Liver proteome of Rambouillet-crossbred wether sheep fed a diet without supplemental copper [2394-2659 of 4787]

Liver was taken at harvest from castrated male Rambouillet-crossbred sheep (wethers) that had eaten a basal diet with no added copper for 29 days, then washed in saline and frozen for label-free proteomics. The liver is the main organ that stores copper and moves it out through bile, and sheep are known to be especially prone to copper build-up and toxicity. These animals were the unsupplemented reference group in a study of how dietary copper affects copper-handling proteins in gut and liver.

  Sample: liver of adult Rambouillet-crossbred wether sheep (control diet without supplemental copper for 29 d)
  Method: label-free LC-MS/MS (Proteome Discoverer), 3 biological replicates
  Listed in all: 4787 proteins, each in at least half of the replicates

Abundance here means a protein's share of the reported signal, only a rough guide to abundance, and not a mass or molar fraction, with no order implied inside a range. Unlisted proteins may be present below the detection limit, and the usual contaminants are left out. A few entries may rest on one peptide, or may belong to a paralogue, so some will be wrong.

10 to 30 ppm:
  ACOT8 Acyl-CoA thioesterase 8 [W5PA22]
  ACOX1 Acyl-coenzyme A oxidase [W5PFE6]
  ADIPOQ C1q domain-containing protein [W5QH34]
  AGO2 Protein argonaute-2 [A0A835ZXX9]
  ANXA9 Annexin [A0A6P7EJP0]
  APIP Methylthioribulose-1-phosphate dehydratase [A0A6P7EYU7]
  ARL3 ADP ribosylation factor like GTPase 3 [C5IWU4]
  ARPC3 Actin-related protein 2/3 complex subunit 3 [W5Q5K9]
  ATP6 ATP synthase subunit a [A0A0A7AKQ7]
  BANF1 BAF nuclear assembly factor 1 [W5NT34]
  BCL2L2 BCL2 like 2 [W5QDH4]
  CCAR1 Cell division cycle and apoptosis regulator 1 [A0A6P3EEG2]
  CIAO1 Probable cytosolic iron-sulfur protein assembly protein CIAO1 [A0A6P3EA98]
  CLIP1 CAP-Gly domain containing linker protein 1 [W5PNE4]
  CNIH4 Cornichon family AMPA receptor auxiliary protein 4 [W5Q3Z6]
  CNOT1 CCR4-NOT transcription complex subunit 1 [W5NU20]
  COLGALT1 Collagen beta(1-O)galactosyltransferase 1 [W5Q3J3]
  COPS8 COP9 signalosome complex subunit 8 [A0A6P3TGL3]
  COX3 Cytochrome c oxidase subunit 3 [A0A0A7AKG8]
  CTSH Cathepsin H [W5PZ47]
  CUL1 Cullin 1 [W5QBL2]
  CUTC Copper homeostasis protein cutC homolog [W5PTA5]
  CXADR CXADR Ig-like cell adhesion molecule [W5Q2S6]
  CYRIB CYFIP related Rac1 interactor B [W5PD48]
  DCPS m7GpppX diphosphatase [W5PTA9]
  DCTN3 Dynactin subunit 3 [W5PHG7]
  DIAPH2 Diaphanous related formin 2 [W5NWP6]
  DYNC1LI2 Dynein light intermediate chain [W5NVS2]
  DYNLL1 Dynein light chain [W5PS90]
  EIF3K Eukaryotic translation initiation factor 3 subunit K [W5P6X4]
  EIF3M Eukaryotic translation initiation factor 3 subunit M [W5Q519]
  ELMOD2 ELMO domain containing 2 [W5PRT0]
  EML1 EMAP like 1 [W5NSR2]
  EPS15L1 Epidermal growth factor receptor pathway substrate 15 like 1 [W5QCM8]
  ERGIC3 Endoplasmic reticulum-Golgi intermediate compartment protein [W5PVC8]
  FMO2 Flavin-containing monooxygenase [W5PS98]
  HGS Hepatocyte growth factor-regulated tyrosine kinase substrate [W5QA59]
  HUWE1 HECT-type E3 ubiquitin transferase [A0A6P7DIW8]
  IMMT MICOS complex subunit MIC60 [W5QHI0]
  ITGA5 Integrin subunit alpha 5 [W5Q3T7]
  JEQ12_000132 Poly(ADP-ribose) glycohydrolase ARH3 [A0A836ACS8]
  JEQ12_000134 Trafficking protein particle complex subunit [A0A836AHK3]
  JEQ12_000527 GB1/RHD3-type G domain-containing protein [A0A836APS4]
  JEQ12_000625 Chloride channel CLIC-like protein 1 [A0A836ADE4]
  JEQ12_000641 AMP deaminase [A0A6P7EBP1]
  JEQ12_000715 Ig-like domain-containing protein [A0A836ADK5]
  JEQ12_000933 Phosphomevalonate kinase [A0A836AGP3]
  JEQ12_000934 Pre-B-cell leukemia transcription factor-interacting protein 1 [A0A836APS2]
  JEQ12_001040 Interferon-activable protein 203-like [A0A836D899]
  JEQ12_001067 DDB1- and CUL4-associated factor 8 [A0A6P7ENA6]
  JEQ12_001095 Protoporphyrinogen oxidase [A0A836AMH5]
  JEQ12_001359 Ubiquitin-like-conjugating enzyme ATG3 [A0A6P3E6P2]
  JEQ12_001620 WD repeat-containing protein 49 [A0A836AN76]
  JEQ12_001638 Importin subunit alpha [A0A6P3YIU1]
  JEQ12_001701 Eukaryotic translation initiation factor 2A [A0A6P7D8U2]
  JEQ12_001813 Ubiquitin-like modifier-activating enzyme 5 [A0A6P3E5A1]
  JEQ12_001824 Proteasome assembly chaperone 1 [A0A6P7DCJ8]
  JEQ12_001899 Integrin beta [A0A836D8D0]
  JEQ12_001972 CN hydrolase domain-containing protein [A0A836D7Y8]
  JEQ12_002067 Dehydrogenase/reductase SDR family member 12 [A0A836CZW5]
  JEQ12_002114 Heat shock protein 105 kDa [A0A6P3YN82]
  JEQ12_002180 Paraspeckle component 1 [A0A6P3E9F9]
  JEQ12_002423 Fatty acid desaturase domain-containing protein [A0A6P7EF70]
  JEQ12_002559 Tether containing UBX domain for GLUT4 [A0A6P3YLD3]
  JEQ12_002577 2-oxoglutarate and iron-dependent oxygenase domain-containing protein 3 [A0A6P7EFW0]
  JEQ12_002712 Phosphatidic acid phosphatase type 2/haloperoxidase domain-containing protein [A0A836CXU1]
  JEQ12_002854 1-phosphatidylinositol-5-phosphate 4-kinase [A0A6P3EA99]
  JEQ12_002910 Tumor necrosis factor receptor superfamily member 16 [A0A835ZW76]
  JEQ12_002974 Developmentally-regulated GTP-binding protein 2 [A0A6P7EHM0]
  JEQ12_003215 Phosphatidylinositol transfer protein alpha [A0A836AAS2]
  JEQ12_003382 aminoacyl-tRNA hydrolase [A0A836A9W3]
  JEQ12_003933 N-acetylneuraminate lyase [A0A836CYP4]
  JEQ12_003979 Neudesin [A0A6P7D1P2]
  JEQ12_004180 selenide, water dikinase [A0A6P7ER40]
  JEQ12_004302 NADP-dependent oxidoreductase domain-containing protein [A0A836CXS5]
  JEQ12_004628 Regulation of nuclear pre-mRNA domain-containing protein [A0A6P3EJ06]
  JEQ12_004650 Intraflagellar transport protein 52 homolog [A0A836CWS5]
  JEQ12_004663 Adenosine deaminase [A0A6P7EPD6]
  JEQ12_004714 non-specific serine/threonine protein kinase [A0A6P3EC06]
  JEQ12_004911 Chromatin-modifying protein 1a [A0A836A5A1]
  JEQ12_005306 dual-specificity kinase [A0A836CVS8]
  JEQ12_005408 E3 ubiquitin-protein ligase CBL [A0A836A430]
  JEQ12_005436 Vasodilator-stimulated phosphoprotein [A0A6P3EJT8]
  JEQ12_005528 Bcl-2 Bcl-2 homology region 1-3 domain-containing protein [A0A6P7ETC0]
  JEQ12_005750 NADH dehydrogenase [ubiquinone] 1 alpha subcomplex subunit 3 [A0A836A4Q3]
  JEQ12_005912 Alpha-crystallin B chain [A0A836CVU5]
  JEQ12_005993 Histone H2A [A0A6P3EM17]
  JEQ12_006006 Ig-like domain-containing protein [A0A6P7EY07]
  JEQ12_006635 FACT complex subunit SSRP1 [A0A6P3YM55]
  JEQ12_006794 28S ribosomal protein S36, mitochondrial [A0A835ZT26]
  JEQ12_007034 EF-hand domain-containing protein [A0A6P3YMB6]
  JEQ12_007119 Uncharacterized protein [A0A6P3TAA4]
  JEQ12_007258 Density-regulated protein [A0A835ZQJ3]
  JEQ12_007330 Phospholipase B-like [A0A835ZSK0]
  JEQ12_007445 RNA-binding protein EWS [A0A6P7D0R1]
  JEQ12_007504 Ig-like domain-containing protein [A0A836CVC1]
  JEQ12_007510 Ig-like domain-containing protein [A0A835ZST9]
  JEQ12_007517 Ig-like domain-containing protein [A0A835ZRY9]
  JEQ12_007547 DNA topoisomerase [A0A835ZS03]
  JEQ12_007724 Arpin [A0A835ZXY6]
  JEQ12_007817 U2A'/phosphoprotein 32 family A C-terminal domain-containing protein [A0A835ZYN3]
  JEQ12_007855 alpha-mannosidase [A0A835ZPA9]
  JEQ12_007989 EGF-like domain-containing protein [A0A6P3TB39]
  JEQ12_008325 NEDD8-activating enzyme E1 catalytic subunit [A0A6P7D597]
  JEQ12_008367 DCC-interacting protein 13-alpha [A0A6P7D5H6]
  JEQ12_008413 60S ribosomal protein L29 [A0A835ZR41]
  JEQ12_008700 V-type proton ATPase subunit G [A0A6P3YJ22]
  JEQ12_008718 peptidylprolyl isomerase [A0A836D8K9]
  JEQ12_008885 Sigma non-opioid intracellular receptor 1 [A0A6P3TIE1]
  JEQ12_008906 Charged multivesicular body protein 5 [A0A6P3E8Z2]
  JEQ12_009185 Multiple PDZ domain protein [A0A836AAF4]
  JEQ12_009430 ORM1-like protein [A0A6P3E9I6]
  JEQ12_009531 PDZ GRASP-type domain-containing protein [A0A6P3E8K7]
  JEQ12_009896 Acyltransferase [A0A836AN21]
  JEQ12_010022 Regulator of chromosome condensation [A0A6P7DRA5]
  JEQ12_010056 Palmitoyltransferase [A0A836AEI8]
  JEQ12_010142 Alkaline phosphatase [A0A836D626]
  JEQ12_010266 LEM domain-containing protein 2 [A0A6P3TC35]
  JEQ12_010481 Helicase SKI2W [A0A835ZLP5]
  JEQ12_010502 Casein kinase II subunit beta [A0A836CTL1]
  JEQ12_010760 Adenylyl cyclase-associated protein [A0A836CVR7]
  JEQ12_010903 Protein Hikeshi [A0A6P3EJV5]
  JEQ12_010922 Lysosomal Pro-X carboxypeptidase [A0A835ZMQ7]
  JEQ12_011136 Echinoderm microtubule-associated protein-like 3 [A0A6P7D8U5]
  JEQ12_011143 UBX domain-containing protein 1 [A0A6P7D9D0]
  JEQ12_011164 Major facilitator superfamily (MFS) profile domain-containing protein [A0A6P3T4I7]
  JEQ12_011172 Reticulon [A0A6P7DB42]
  JEQ12_011182 PH domain-containing protein [A0A6P7D8V5]
  JEQ12_011195 Multifunctional methyltransferase subunit TRM112-like protein [A0A6P3EK65]
  JEQ12_011244 RHD domain-containing protein [A0A835ZMX5]
  JEQ12_011305 Serine/threonine-protein phosphatase [A0A6P3TD53]
  JEQ12_011389 Toll-interacting protein [A0A836CTA0]
  JEQ12_011996 Proteasome assembly chaperone 2 [A0A6P3YNW7]
  JEQ12_012294 Mitochondria-associated granulocyte macrophage CSF-signaling molecule [A0A6P7DFU9]
  JEQ12_012616 Nuclear envelope pore membrane protein POM 121C [A0A836CQM1]
  JEQ12_012651 AP complex subunit sigma [A0A6P3YPG2]
  JEQ12_012895 Coiled-coil domain-containing protein 6 [A0A6P3YQ79]
  JEQ12_012932 hexokinase [A0A6P3YPP8]
  JEQ12_012989 MHD domain-containing protein [A0A835ZK38]
  JEQ12_013098 Myomesin-2 [A0A835ZIE6]
  JEQ12_013132 N(4)-(Beta-N-acetylglucosaminyl)-L-asparaginase [A0A836CPQ7]
  JEQ12_013353 Dipeptidyl peptidase 2 [A0A6P7DT94]
  JEQ12_013370 Endothelial differentiation-related factor 1 [A0A6P3YJU7]
  JEQ12_013479 Torsin-1A [A0A6P3E3P3]
  JEQ12_013609 Ribosome recycling factor domain-containing protein [A0A836A908]
  JEQ12_013919 LIM and senescent cell antigen-like-containing domain protein [A0A6P7DVA4]
  JEQ12_013920 E3 SUMO-protein ligase RanBP2 [A0A836D3D6]
  JEQ12_014027 Sodium/calcium exchanger 1 [A0A836D3R3]
  JEQ12_014082 N-acetyl-D-glucosamine kinase [A0A836AJY2]
  JEQ12_014087 C2 domain-containing protein [A0A836D3T2]
  JEQ12_014353 IF rod domain-containing protein [A0A836D501]
  JEQ12_014360 IF rod domain-containing protein [A0A836A7W4]
  JEQ12_014599 Signal transducer and activator of transcription [A0A836AAT9]
  JEQ12_014737 Uncharacterized protein [A0A6P7DSK0]
  JEQ12_015139 Mitochondrial import receptor subunit TOM22 homolog [A0A836ABS8]
  JEQ12_015214 Translocator protein [A0A6P7DTM6]
  JEQ12_015234 Fibulin-1 [A0A6P7E050]
  JEQ12_015235 Ataxin-10 [A0A836AM54]
  JEQ12_015620 Tensin-3 [A0A836D3X2]
  JEQ12_015642 Adipocyte enhancer-binding protein 1 [A0A6P3TLB0]
  JEQ12_015999 RUN and FYVE domain-containing protein 1 [A0A836D124]
  JEQ12_016255 deoxyribonuclease II [A0A6P3E4H2]
  JEQ12_016338 GOLD domain-containing protein [A0A836AFU1]
  JEQ12_016463 SH2 domain-containing protein [A0A836D301]
  JEQ12_016501 Guanine nucleotide-binding protein subunit alpha [A0A6P3YLR4]
  JEQ12_016518 LSM domain-containing protein [A0A6P3E4L6]
  JEQ12_016531 Septin [A0A6P3TGU1]
  JEQ12_017411 Sec1 family domain-containing protein 2 [A0A836D230]
  JEQ12_017914 Apoptotic chromatin condensation inducer in the nucleus [A0A836A580]
  JEQ12_017970 Tubulin polymerization-promoting protein family member 2 [A0A836A0G9]
  JEQ12_018193 small monomeric GTPase [A0A6P7EAG0]
  JEQ12_018219 Aquaporin-3 [A0A6P3EF22]
  JEQ12_018464 ATP-binding cassette sub-family D member 4 [A0A836D0M0]
  JEQ12_018556 Protein GOLM2 [A0A6P7E9V9]
  JEQ12_018649 Acid sphingomyelinase-like phosphodiesterase [A0A836A1Q7]
  JEQ12_018742 Mitochondrial transcription rescue factor 1 [A0A836A484]
  JEQ12_018884 Heme-binding protein 2 [A0A6P3E6X9]
  JEQ12_018908 protein-tyrosine-phosphatase [A0A836A896]
  JEQ12_019134 Glycosylphosphatidylinositol anchor attachment 1 protein [A0A836D090]
  JEQ12_019596 Uncharacterized protein [A0A6P7DK46]
  JEQ12_020198 N-acylglucosamine 2-epimerase [A0A6P3ESN4]
  JEQ12_020228 FUN14 domain-containing protein 2 [A0A6P3T7D9]
  JEQ12_020270 HMG box domain-containing protein [A0A835ZMH4]
  JEQ12_020339 RRM domain-containing protein [A0A6P3TFY8]
  JEQ12_020540 26S proteasome non-ATPase regulatory subunit 10 [A0A835ZMU9]
  KDSR 3-dehydrosphinganine reductase [W5P8G3]
  LAMTOR2 Late endosomal/lysosomal adaptor, MAPK and MTOR activator 2 [W5P5I4]
  LARS2 leucine--tRNA ligase [W5PLQ3]
  LGALS2 Galectin [W5PWB9]
  LOC101109377 Dihydrodiol dehydrogenase 3-like [A0A6P7EN58]
  LOC101112287 Spermine synthase [W5PGR4]
  LOC101117129 Inhibitor of carbonic anhydrase-like [W5PFC9]
  LOC101117163 UDP-glucuronosyltransferase [W5PGN9]
  LOC101119346 Solute carrier family 22 member 9-like [W5NVG8]
  LOC101122400 Probable 2-ketogluconate reductase [W5P1P0]
  METAP2 Methionine aminopeptidase 2 [A0A6P3EBF7]
  MPI Mannose-6-phosphate isomerase [W5NY53]
  MT1B Metallothionein-1B [P09577]
  MTHFD1L formate--tetrahydrofolate ligase [W5NYL7]
  MYL9 Myosin light chain 9 [W5Q2S8]
  NAE1 NEDD8-activating enzyme E1 regulatory subunit [W5NW97]
  NDUFB2 NADH dehydrogenase [ubiquinone] 1 beta subcomplex subunit 2, mitochondrial [A0A8V6VX71]
  NUBPL Nucleotide binding protein like [W5P8Q2]
  NUMB NUMB endocytic adaptor protein [W5NQM9]
  OXSM 3-oxoacyl-[acyl-carrier-protein] synthase, mitochondrial [W5P1U9]
  PCBD2 4a-hydroxytetrahydrobiopterin dehydratase [W5PYR0]
  PCNA Proliferating cell nuclear antigen [W5Q6P4]
  PCYT1A choline-phosphate cytidylyltransferase [W5QGH1]
  PEA15 Astrocytic phosphoprotein PEA-15 [W5PF85]
  PEX5 Peroxisomal biogenesis factor 5 [W5P1Z4]
  PHYHD1 Phytanoyl-CoA dioxygenase domain containing 1 [W5PH11]
  PIGO GPI ethanolamine phosphate transferase 3 [W5PRF4]
  PM20D2 Xaa-Arg dipeptidase [W5PTG8]
  PPAT Amidophosphoribosyltransferase [W5P1C3]
  PPIL1 Peptidyl-prolyl cis-trans isomerase [W5PWX5]
  PPT1 Palmitoyl-protein thioesterase 1 [W5QG24]
  PTTG1IP PTTG1 interacting protein [W5PRW8]
  RBM4 RNA binding motif protein 4 [W5PCU7]
  RBX1 E3 ubiquitin-protein ligase RBX1 [A0A8E6MGT1]
  RER1 Protein RER1 [W5QBA4]
  ROMO1 Reactive oxygen species modulator 1 [A0A6P3TMR6]
  SARDH Sarcosine dehydrogenase [W5NYB1]
  SDHAF2 Succinate dehydrogenase assembly factor 2, mitochondrial [A0A6P3EQI9]
  SELENOP Selenoprotein P [W5PG55]
  SFXN2 Sidoreflexin [W5NUR6]
  SFXN5 Sidoreflexin [W5PPW8]
  SMU1 WD40 repeat-containing protein SMU1 [W5PIJ8]
  SNRPF Sm protein F [W5PQH9]
  SPTB Spectrin beta chain [W5QJ36]
  TCEA3 Transcription elongation factor A3 [W5PC85]
  THNSL2 Threonine synthase-like 2 [W5QHW3]
  TMEM11 Transmembrane protein 11 [W5NWY1]
  TMEM19 Transmembrane protein 19 [W5PZ01]
  TMLHE Trimethyllysine dioxygenase, mitochondrial [W5P0Q7]
  TMX2 Thioredoxin-related transmembrane protein 2 [W5PL25]
  UBE2I Ubiquitin conjugating enzyme E2 I [W5PZM2]
  UCHL5 Ubiquitin carboxyl-terminal hydrolase [W5PIL6]
  UNC45A Unc-45 myosin chaperone A [W5PS76]
  VWA5A von Willebrand factor A domain containing 5A [W5PK78]
  W5NR86 Transcription factor BTF3
  W5P5T7 Peptidase M24 domain-containing protein
  W5PCX8 Nuclear envelope integral membrane protein 1
  W5PHP7 Serpin domain-containing protein
  W5PP18 Protein transport protein Sec61 subunit gamma
  W5PX37 Vacuole membrane protein 1
  W5Q4Y5 6-pyruvoyl tetrahydrobiopterin synthase
  W5QHZ5 Ig-like domain-containing protein

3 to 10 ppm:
  APOC2 Apolipoprotein C-II [W5PIA1]
  AQP8 Aquaporin 8 [W5QAU3]
  BSDC1 BSD domain containing 1 [W5QIE9]
  FADS1 Fatty acid desaturase 1 [W5PWA9]
  JEQ12_000291 ATP synthase mitochondrial F1 complex assembly factor 1 [A0A836D7U9]
  JEQ12_000949 Keratinocyte-associated protein 2 [A0A836APS8]
  JEQ12_002984 Ribose-phosphate pyrophosphokinase N-terminal domain-containing protein [A0A835ZZ69]
  JEQ12_003301 Mitochondrial Rho GTPase [A0A836A7W0]
  JEQ12_003672 Flavin-containing monooxygenase [A0A6P3TIR8]
  JEQ12_004254 D-aminoacyl-tRNA deacylase [A0A6P3YKX8]
  JEQ12_006911 Nuclear pore complex protein Nup155 [A0A836CXP2]
  JEQ12_010027 J domain-containing protein [A0A836AC72]
  JEQ12_011315 peptidylprolyl isomerase [A0A6P3EFK4]
  JEQ12_013288 E3 ubiquitin-protein ligase RNF170 [A0A835ZKU1]
  JEQ12_013420 Protein transport protein sec16 [A0A836AJJ2]
  JEQ12_018872 Mitochondrial fission regulator [A0A836CZP7]
  MTFP1 Mitochondrial fission process protein 1 [W5PC75]
  ND3 NADH-ubiquinone oxidoreductase chain 3 [A0A384SMG2]
  SRSF1 Serine/arginine-rich splicing factor 1 [W5PEQ9]